SERF-like protein YDL085C-A (YDL085C-A), Saccharomyces cerevisiae

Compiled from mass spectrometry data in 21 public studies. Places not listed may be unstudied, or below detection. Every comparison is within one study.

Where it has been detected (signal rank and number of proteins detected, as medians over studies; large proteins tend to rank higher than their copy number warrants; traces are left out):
- cultured cells — #2100 of 3900 (19 studies, middle half 1600 to 2200)

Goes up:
- clarified lysate of Saccharomyces cerevisiae BY4742 cells from log-phase culture; desiccated and rehydrated soluble fraction vs total lysate: 1.9× (n=3)

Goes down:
- Saccharomyces cerevisiae cells; PAN3 deletion vs wild type: 1.9× (n=4)

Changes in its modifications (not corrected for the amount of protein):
- S37 phosphorylation (Q3E7B7): Saccharomyces cerevisiae wild-type cells grown in synthetic dextrose complete medium; nitrogen starvation vs exponential growth, wild type: 1.6× lower (n=6)